Title: Clusterin (Clu) in Cricetulus griseus

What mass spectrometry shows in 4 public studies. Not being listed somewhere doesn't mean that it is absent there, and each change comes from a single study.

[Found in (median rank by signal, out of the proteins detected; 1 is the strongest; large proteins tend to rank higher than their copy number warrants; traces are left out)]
• CHO-K1 cells	#610 of 3000 (3 studies, 200 to 890)
• CHO-K1GS cells	#1800 of 4700 (1 study)

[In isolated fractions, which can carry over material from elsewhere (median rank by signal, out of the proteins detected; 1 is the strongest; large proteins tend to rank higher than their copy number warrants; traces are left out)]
• CHO-K1 cells, extracellular vesicles	#1 of 280 (1 study)
• CHO-K1 cells, culture medium	#1 of 100 (1 study)
• CHO cells, culture medium	#5 of 1400 (1 study)
• CHO-K1 cells, microvesicles	#9 of 300 (1 study)

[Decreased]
• stationary phase (168 h) vs exponential growth phase (96 h), in non-antibody-producing CHO-K1GS cells grown in shake-flask culture: 2× (n=4)

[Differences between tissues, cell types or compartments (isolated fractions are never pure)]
• small extracellular vesicles vs microvesicles, logarithmic phase, in Cricetulus griseus CHO-K1 cells: 6× higher (n=2)
• small extracellular vesicles vs microvesicles, late death phase, in Cricetulus griseus CHO-K1 cells: 32× higher (n=2)